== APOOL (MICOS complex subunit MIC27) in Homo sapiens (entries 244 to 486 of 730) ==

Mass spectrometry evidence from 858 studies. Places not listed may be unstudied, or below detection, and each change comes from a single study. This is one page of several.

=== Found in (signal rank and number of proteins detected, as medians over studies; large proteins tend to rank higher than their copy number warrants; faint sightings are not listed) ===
NCI-H660 cells  rank 3200 of 9500 (1 study)
T-ALL cells  rank 2900 of 7500 (1 study)
fibroblasts (Homo sapiens with Murine respirovirus)  rank 2900 of 7300 (1 study)
liver endothelial cells  rank 3100 of 8400 (1 study)
A549-hACE2 cells  rank 2700 of 6700 (1 study)
aortic smooth muscle cells  rank 2400 of 5300 (1 study)
colon  rank 2200 of 4400 (3 studies, 2100 to 2800)
colorectal tumor  rank 2600 of 6100 (3 studies, 2400 to 3900)
cardiac fibroblasts  rank 2100 of 3900 (1 study)
MEL202 R625G-DEG cells  rank 3000 of 7900 (1 study)
SW1710 cells  rank 1700 of 2500 (1 study)
coronary artery smooth muscle cells  rank 2200 of 4000 (1 study)
1BR3-hTERT cells  rank 2900 of 7400 (1 study)
parietal cortex  rank 2100 of 3700 (1 study)
Calu-3 cells (Homo sapiens with Severe acute respiratory syndrome coronavirus 2)  rank 2900 of 7400 (3 studies, 2600 to 3500)
HT-1080 cells  rank 3100 of 8200 (3 studies, 2100 to 4500)
MD55A3 cells  rank 3000 of 7700 (1 study)
B cells  rank 2300 of 4400 (2 studies, 1300 to 3200)
trophoblast stem cells  rank 2500 of 5200 (2 studies, 1800 to 3200)
fibroblasts (Homo sapiens with Human betaherpesvirus 5)  rank 2800 of 6900 (1 study)
JHOC-5 cells  rank 2800 of 6900 (2 studies, 2500 to 3200)
MDA-MB-231-LM2 cells  rank 2600 of 5600 (1 study)
LS174T cells  rank 2700 of 6000 (1 study)
THP-1 cells  rank 2500 of 5500 (12 studies, middle half 2100 to 3100)
Calu-3 cells  rank 3000 of 7400 (2 studies, 2500 to 3500)
intermediate monocytes  rank 2200 of 4100 (1 study)
fibroblasts  rank 2900 of 7000 (4 studies, 2700 to 3600)
breast tumor  rank 2100 of 3700 (2 studies, 2000 to 2200)
osteosarcoma cells  rank 2900 of 7100 (1 study)
iPSC-derived dopaminergic neurons  rank 3200 of 8800 (1 study)
A549-hACE2 cells (Homo sapiens with Severe acute respiratory syndrome coronavirus 2)  rank 2800 of 6700 (1 study)
kidney tubules  rank 2400 of 5000 (1 study)
kidney tubulointerstitium  rank 2900 of 6800 (1 study)
monocytes  rank 2200 of 3900 (1 study)
BE(2)-C cells  rank 3000 of 7400 (1 study)
lung adenocarcinoma cells  rank 3000 of 7100 (2 studies, 1900 to 4000)
RD cells (Homo sapiens with Enterovirus A71)  rank 1800 of 2600 (1 study)
lung endothelial cells  rank 3300 of 8500 (1 study)
osteoblasts  rank 3000 of 7100 (1 study)
sensorimotor cortex  rank 2000 of 3200 (1 study)
lung  rank 3000 of 7300 (4 studies, 2100 to 4600)
KM12L4a cells  rank 2700 of 5600 (1 study)
RCC4 cells  rank 2800 of 6300 (1 study)
glioma stem cells  rank 3000 of 7000 (3 studies, 2000 to 4400)
fibroblastic foci  rank 1800 of 2700 (1 study)
HaCaT cells (Homo sapiens with Human alphaherpesvirus 1)  rank 2700 of 5800 (1 study)
colorectal cancer organoids  rank 2800 of 6200 (3 studies, 1700 to 3000)
low-grade serous ovarian cancer cells  rank 2100 of 3400 (1 study)
kidney endothelial cells  rank 3300 of 8500 (1 study)
cultured cancer cells  rank 3300 of 8300 (1 study)
HL-60 cells  rank 2700 of 5500 (4 studies, 2200 to 2900)
diffuse intrinsic pontine glioma cells  rank 2100 of 3300 (1 study)
NCI-H1975 cells  rank 3200 of 7900 (1 study)
MIA PaCa-2 cells  rank 2700 of 5700 (8 studies, middle half 2500 to 2800)
exocrine pancreas  rank 2800 of 5800 (2 studies, 1600 to 3900)
cerebral organoids  rank 3200 of 7700 (2 studies, 3100 to 3300)
pancreatic ductal adenocarcinoma xenograft (Homo sapiens with Mus musculus)  rank 1900 of 2800 (1 study)
stratum corneum  rank 2200 of 3500 (1 study)
HUVEC-CS cells  rank 2800 of 5900 (1 study)
1321N1 cells  rank 3800 of 11000 (1 study)
SH-SY5Y cells  rank 3200 of 7500 (11 studies, middle half 2800 to 3500)
GSC456 glioblastoma stem cells  rank 3100 of 7000 (1 study)
SK-BR-3 cells  rank 2800 of 5700 (2 studies, 2000 to 3600)
iPSC-derived neuronal cells  rank 3200 of 7600 (1 study)
HFFF-TERT fibroblasts (Homo sapiens with Vaccinia virus)  rank 3100 of 6900 (2 studies, 2800 to 3400)
tumor  rank 2900 of 6200 (1 study)
U251 cells  rank 2700 of 5400 (3 studies, 2300 to 3800)
Mast97 cells  rank 3500 of 8700 (1 study)
SW620 cells  rank 3100 of 6800 (3 studies, 3000 to 3400)
pancreatic tumor  rank 3400 of 8200 (2 studies, 2600 to 4300)
iPSC-derived neural cells  rank 3400 of 8300 (1 study)
skin  rank 2700 of 5200 (3 studies, 2100 to 2900)
iPSC-derived astrocytes (Homo sapiens with JC polyomavirus)  rank 3300 of 7600 (1 study)
middle temporal gyrus  rank 2200 of 3200 (1 study)
HFFF-TERT fibroblasts  rank 3200 of 6900 (2 studies, 2800 to 3500)
BxPC-3 cells  rank 2200 of 3400 (2 studies)
brain endothelial cells  rank 3500 of 8500 (1 study)
glioblastoma cells  rank 3200 of 7200 (3 studies, 1500 to 3800)
regulatory T cells  rank 2100 of 3100 (1 study)
MAST109 cells  rank 3600 of 8700 (1 study)
K562 cells  rank 3000 of 6200 (19 studies, middle half 2400 to 3300)
WM239A cells  rank 3300 of 7200 (1 study)
Hep3B2.1-7 cells  rank 3100 of 6600 (1 study)
cultured breast cell line  rank 3200 of 6900 (1 study)
jejunal enteroids  rank 3200 of 6700 (1 study)
SW480 and SW620 cells  rank 2300 of 3700 (1 study)
pancreatic neuroendocrine neoplasm  rank 3200 of 7000 (1 study)
articular chondrocytes  rank 3300 of 7200 (1 study)
DAOY cells  rank 3000 of 5900 (2 studies, 2700 to 3300)
urothelial cells  rank 3400 of 7500 (1 study)
MCF-7 cells  rank 3300 of 7300 (12 studies, middle half 2700 to 3500)
HT-29 cells  rank 3400 of 7500 (5 studies, 750 to 4800)
PSN1 cells  rank 3700 of 8900 (1 study)
MDA-MB-468 cells  rank 3100 of 6200 (4 studies, 2800 to 3700)
kidney tubular epithelial cells  rank 3700 of 9200 (1 study)
HEK293 Flp-In cells  rank 3600 of 8400 (1 study)
293T cells  rank 3400 of 7600 (1 study)
OCI-Ly1 cells  rank 3500 of 7900 (1 study)
lentoid bodies  rank 3700 of 8700 (1 study)
Jurkat cells  rank 3300 of 7000 (8 studies, middle half 2700 to 3800)
transplanted colon organoids  rank 3200 of 6700 (1 study)
293T cells (Homo sapiens with Severe acute respiratory syndrome coronavirus 2)  rank 3400 of 7600 (1 study)
HSC-6 cells  rank 2200 of 3200 (1 study)
urothelial cells (Homo sapiens with BK polyomavirus)  rank 3400 of 7500 (1 study)
enteroids  rank 3100 of 6300 (1 study)
HFFF2 cells (Homo sapiens with Human betaherpesvirus 5)  rank 3300 of 6800 (1 study)
temporal lobe  rank 2400 of 3800 (1 study)
U-87 MG cells  rank 3500 of 7900 (2 studies, 3300 to 3800)
bronchial epithelial cells  rank 2700 of 4600 (2 studies, 2300 to 3100)
SW48 cells  rank 2300 of 3400 (1 study)
skin fibroblasts  rank 2700 of 4400 (7 studies, 1400 to 3000)
Merkel cell carcinoma xenograft tumor (Homo sapiens with Mus musculus)  rank 4100 of 11000 (1 study)
KMS-34 cells  rank 2700 of 4700 (1 study)
granulosa cells  rank 2500 of 4000 (4 studies, 1800 to 2900)
A1847 cells  rank 2700 of 4400 (1 study)
CD4+ CAR-T cells  rank 2900 of 5100 (1 study)
MDA-MB-231 cells  rank 3200 of 6200 (15 studies, middle half 2300 to 3900)
HUVEC  rank 3500 of 7500 (4 studies, 1900 to 4000)
22Rv1 cells  rank 2900 of 5200 (7 studies, 1900 to 4900)
AC16 cells  rank 3200 of 6500 (2 studies, 3200 to 3300)
KBM-7 cells  rank 3500 of 7500 (1 study)
testis  rank 3100 of 5700 (1 study)
iPSC-derived cortical neurons  rank 3000 of 5500 (2 studies, 2500 to 3500)
A375 cells  rank 3200 of 6200 (9 studies, middle half 3100 to 3400)
colon goblet cells  rank 3400 of 6800 (1 study)
OV81.2 cells  rank 3500 of 7200 (1 study)
WaGa cells (Homo sapiens with Merkel cell polyomavirus)  rank 2600 of 4000 (1 study)
A375R cells  rank 3100 of 5600 (1 study)
cancer cell lines  rank 3400 of 6900 (2 studies, 2600 to 4300)
H4 cells  rank 2900 of 5100 (1 study)
NCI-H1568 cells  rank 3500 of 7200 (1 study)
SK-MEL-147 cells  rank 3700 of 8000 (1 study)
cancer-associated fibroblasts  rank 3400 of 6700 (2 studies, 2600 to 4100)
NIH:OVCAR-3 cells  rank 2900 of 4900 (1 study)
fibroblasts (Homo sapiens with human cytomegalovirus)  rank 3300 of 6600 (1 study)
NCI-H929 cells  rank 3800 of 8500 (1 study)
A431 cells  rank 3700 of 7900 (3 studies, 2000 to 4000)
AMO-1 cells  rank 3000 of 5300 (1 study)
A549 cells (Homo sapiens with Severe acute respiratory syndrome coronavirus 2)  rank 2800 of 4500 (1 study)
NCI-H292 cells  rank 3200 of 6000 (1 study)
BT-20 cells  rank 3800 of 8100 (1 study)
HCT116 cells  rank 3400 of 6700 (17 studies, middle half 2800 to 4300)
nasal mucosa  rank 2600 of 4000 (1 study)
nasal epithelium ALI culture (Homo sapiens with Severe acute respiratory syndrome coronavirus 2)  rank 2700 of 4300 (1 study)
aortic endothelial cells  rank 3900 of 8600 (1 study)
BT-549 cells  rank 3600 of 7200 (2 studies, 2700 to 4400)
colon organoids  rank 3600 of 7500 (1 study)
breast  rank 3200 of 5900 (3 studies, 1800 to 3200)
Caco-2 cells  rank 3000 of 5200 (3 studies, 1500 to 3500)
U937 cells  rank 3200 of 5800 (5 studies, 2400 to 4100)
BLM cells  rank 3700 of 7700 (1 study)
143B cells  rank 2800 of 4500 (1 study)
midbrain organoids  rank 3300 of 6300 (1 study)
H441 cells  rank 3700 of 7700 (2 studies, 3700 to 3800)
mesangial cells  rank 3500 of 6800 (1 study)
MV4-11 cells  rank 3600 of 7400 (3 studies, 1400 to 4100)
sperm  rank 3500 of 6800 (2 studies, 3400 to 3600)
SU.86.86 cells  rank 3800 of 7900 (1 study)
RKO cells  rank 3400 of 6500 (6 studies, 1900 to 4400)
lung microvascular endothelial cells  rank 2900 of 4600 (1 study)
HEL cells  rank 3100 of 5500 (1 study)
brain  rank 3000 of 5100 (3 studies, 1300 to 4000)
GAMG cells  rank 3600 of 7000 (2 studies, 2700 to 4400)
iPSC-derived astrocytes  rank 3500 of 6800 (4 studies, 1600 to 4100)
RPMI-8226 cells  rank 3400 of 6200 (2 studies, 3100 to 3600)
A549 cells  rank 3600 of 6900 (17 studies, middle half 3100 to 4000)
Caco-2 cells (Homo sapiens with Severe acute respiratory syndrome coronavirus 2)  rank 3100 of 5100 (4 studies, 2700 to 3500)
giant cell tumor of bone cells  rank 3600 of 7000 (1 study)
neural progenitor cells  rank 3500 of 6700 (2 studies, 3200 to 3900)
nasal epithelium ALI culture  rank 2800 of 4300 (1 study)
CaOV3 cells  rank 3100 of 5000 (1 study)
A549-ACE2 cells  rank 3400 of 6300 (1 study)
HSMM-C3 cells  rank 2800 of 4100 (1 study)
SK-N-BE(2) cells (Homo sapiens with Human alphaherpesvirus 3)  rank 3200 of 5600 (1 study)
ERα-CALUX cells  rank 3000 of 4700 (1 study)
H1299 cells  rank 3800 of 7500 (2 studies, 2500 to 5000)
liver sinusoidal endothelial cells  rank 3600 of 6800 (1 study)
Huh7 cells (Homo sapiens with Severe acute respiratory syndrome coronavirus 2)  rank 3400 of 5900 (2 studies, 2300 to 4400)
bronchial epithelial cells (Homo sapiens with Severe acute respiratory syndrome-related coronavirus)  rank 3200 of 5400 (1 study)
A549 cells (Homo sapiens with Simian adenovirus Y25 with Severe acute respiratory syndrome coronavirus 2)  rank 3500 of 6400 (1 study)
A549-ACE2 cells (Homo sapiens with Severe acute respiratory syndrome coronavirus 2)  rank 3500 of 6300 (1 study)
patient-derived glioblastoma cells  rank 2800 of 4100 (1 study)
MM.1S cells  rank 3300 of 5600 (6 studies, 2300 to 3800)
THP-1 macrophages (Homo sapiens with Vaccinia virus)  rank 3800 of 7200 (1 study)
JJN-3 cells  rank 4100 of 8400 (1 study)
pancreatic islets  rank 3400 of 5800 (2 studies, 2000 to 4800)
Mono-Mac-6 cells  rank 3500 of 6000 (1 study)
LPS141 cells  rank 3600 of 6600 (1 study)
SK-MEL-2 cells  rank 3600 of 6600 (1 study)
ovarian tumor  rank 3800 of 7300 (3 studies, 2200 to 3900)
NB4 cells  rank 3100 of 4900 (2 studies, 2500 to 3800)
high-grade glioma  rank 3000 of 4600 (1 study)
SNU-423 cells  rank 3700 of 6600 (1 study)
MOLM-13 cells  rank 3900 of 7600 (2 studies)
cervical squamous cell carcinoma cells  rank 3600 of 6300 (1 study)
intestinal epithelial cell monolayers  rank 3300 of 5500 (1 study)
SaOS-2 cells  rank 3300 of 5400 (2 studies, 2300 to 4300)
OVCAR-8 cells  rank 3600 of 6300 (2 studies, 3100 to 4100)
cortical organoids  rank 3400 of 5500 (2 studies, 2900 to 3900)
BT40 cells  rank 3100 of 4600 (1 study)
OCI-AML2 cells  rank 3300 of 5200 (2 studies, 2600 to 4000)
exocrine pancreas parenchyma  rank 3500 of 5900 (1 study)
EGI-1 cells  rank 3500 of 5800 (1 study)
bronchial epithelial cells (Homo sapiens with Severe acute respiratory syndrome coronavirus 2)  rank 3400 of 5400 (1 study)
HEK293T cells  rank 3700 of 6300 (23 studies, middle half 2300 to 4200)
SW1463 cells  rank 4300 of 8600 (1 study)
iPSC-derived myoblasts  rank 3500 of 5700 (1 study)
SKOV3-IP1 cells  rank 3700 of 6300 (1 study)
HEK293 cells  rank 3900 of 7100 (25 studies, middle half 3300 to 4400)
Flp-In T-REx 293 cells  rank 4200 of 8300 (1 study)
A-498 cells  rank 4000 of 7400 (1 study)
brain microvascular endothelial cells  rank 3800 of 6500 (2 studies, 3400 to 4100)
iPSC-derived midbrain progenitor cells  rank 3800 of 6700 (1 study)
ME-1 cells  rank 3600 of 5800 (1 study)
OVSAHO cells  rank 3300 of 5000 (1 study)
D283 Med cells  rank 4600 of 9600 (1 study)
DLD-1 cells  rank 4200 of 7800 (4 studies, 2400 to 4400)
AGS cells  rank 3400 of 5300 (3 studies, 2600 to 4900)
HPAC cells  rank 3700 of 6100 (1 study)
neurons  rank 3600 of 5800 (1 study)
umbilical vein endothelial cells  rank 3600 of 5900 (2 studies, 3500 to 3800)
embryoid bodies  rank 4600 of 9500 (1 study)
renal proximal tubular epithelial cells  rank 4100 of 7500 (1 study)
MelJuSo cells  rank 3900 of 6700 (1 study)
N/TERT keratinocytes  rank 3300 of 4700 (1 study)
Kasumi-1 cells  rank 3700 of 5900 (1 study)
DKFZ-BT40 cells  rank 3600 of 5600 (1 study)
hTERT RPE-1 cells  rank 4200 of 7800 (2 studies, 3900 to 4600)
EBC-1 cells  rank 4000 of 7100 (1 study)
double-positive cells  rank 3700 of 5800 (1 study)
coronary artery endothelial cells  rank 3300 of 4800 (1 study)
foreskin fibroblasts  rank 3500 of 5100 (2 studies, 2000 to 4900)
renal proximal tubular epithelial cells (Homo sapiens with BK polyomavirus)  rank 4200 of 7500 (1 study)
ML-2 cells  rank 3700 of 5800 (1 study)
embryonic stem cells  rank 4200 of 7200 (3 studies, 4000 to 5100)
medulloblastoma  rank 4200 of 7200 (1 study)
MM6 cells  rank 3800 of 5900 (1 study)
HMC3 cells  rank 4500 of 8100 (2 studies, 3800 to 5100)
tumor pericytes  rank 3700 of 5600 (1 study)
SIG-M5 cells  rank 3900 of 5800 (1 study)
HCT-15 cells  rank 3900 of 5900 (2 studies, 3600 to 4200)
NCI-H2030 cells  rank 4000 of 6200 (1 study)
U1 cells (Homo sapiens with Human immunodeficiency virus 1)  rank 4100 of 6400 (1 study)